# SH3BGRL (SH3 domain-binding glutamic acid-rich-like protein), Sus scrofa

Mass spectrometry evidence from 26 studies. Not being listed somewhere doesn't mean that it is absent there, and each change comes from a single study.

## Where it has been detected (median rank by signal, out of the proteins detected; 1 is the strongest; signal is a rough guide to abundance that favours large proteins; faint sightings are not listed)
• lung [rank 260 of 2800 (2 studies, 220 to 300)]
• lung [rank 530 of 4200 (2 studies, 350 to 720)]
• endometrium [rank 660 of 5100 (1 study)]
• peripheral blood mononuclear cells [rank 640 of 2800 (1 study)]
• lung lower lobe [rank 700 of 3200 (1 study)]
• lung upper lobe [rank 670 of 2900 (1 study)]
• airway leukocytes [rank 670 of 2400 (1 study)]
• artery [rank 650 of 2100 (1 study)]
• pituitary gland [rank 1200 of 6400 (1 study)]
• skeletal muscle [rank 910 of 3000 (1 study)]
• skeletal muscle [rank 470 of 780 (1 study)]
• cerebral cortex [rank 1200 of 4600 (1 study)]
• ileum [rank 1200 of 3300 (1 study)]
• pancreatic ductal organoids [rank 2100 of 8300 (1 study)]
• jejunum [rank 880 of 1300 (1 study)]
• jejunum (Sus scrofa domesticus with Porcine epidemic diarrhea virus) [rank 870 of 1300 (1 study)]
• distal colon [rank 1400 of 3200 (1 study)]
• pancreas [rank 2100 of 6500 (2 studies, 1900 to 2200)]
• caudate nucleus [rank 1800 of 5100 (1 study)]
• heart [rank 1300 of 2400 (1 study)]
• left atrium [rank 2000 of 5200 (1 study)]
• fermented sausage (Sus scrofa with Lactococcus lactis) [rank 1200 of 1900 (1 study)]
• right atrium [rank 2100 of 5200 (1 study)]
• liver [rank 2200 of 5600 (1 study)]
• breast [rank 1400 of 2200 (1 study)]
• granulosa cells [rank 2000 of 4300 (1 study)]
• stomach pylorus [rank 1800 of 3000 (1 study)]
• anterior pituitary cells [rank 2700 of 6400 (1 study)]
• left ventricle [rank 2500 of 5000 (1 study)]
• heart left ventricle [rank 2200 of 3500 (1 study)]
• duodenum [rank 2300 of 3500 (1 study)]
• right ventricle [rank 2800 of 5000 (1 study)]

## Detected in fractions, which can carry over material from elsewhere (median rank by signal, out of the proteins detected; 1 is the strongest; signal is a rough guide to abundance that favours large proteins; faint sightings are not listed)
• seminal plasma, extracellular vesicles [rank 310 of 1500 (2 studies, 290 to 340)]
• artery, decellularized extracellular matrix [rank 710 of 2400 (1 study)]

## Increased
• Duchenne muscular dystrophy model (DMD exon 52 deletion) vs wild type — skeletal muscle (tibialis cranialis) of 3.5-month-old pigs — 2.1-fold (n=3)